# PF3D7_0826700 (Receptor for activated c kinase), Plasmodium falciparum

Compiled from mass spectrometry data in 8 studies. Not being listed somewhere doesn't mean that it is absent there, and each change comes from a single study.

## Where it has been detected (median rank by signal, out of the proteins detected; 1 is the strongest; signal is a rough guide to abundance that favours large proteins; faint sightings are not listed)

- asexual blood stage (Plasmodium falciparum with Homo sapiens); #100 of 5900 (1 study)
- cultured cells; #120 of 3500 (3 studies, 100 to 150)
- cultured cells (Plasmodium falciparum with Homo sapiens); #120 of 2500 (1 study)
- gametocytes; #180 of 4300 (1 study)
- stage V gametocytes; #140 of 2300 (1 study)

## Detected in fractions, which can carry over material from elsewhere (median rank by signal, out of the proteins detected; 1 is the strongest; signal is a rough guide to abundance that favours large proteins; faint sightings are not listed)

- gametocytes, 45-60% sucrose fraction; #260 of 1700 (1 study)
- gametocytes, 35-45% sucrose fraction; #470 of 1700 (1 study)

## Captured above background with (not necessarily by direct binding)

- OZ727 probe (1 h) vs DMSO [click-chemistry pull-downs of alkylated proteins from Plasmodium falciparum-infected human red blood cells]: 42x (n=6)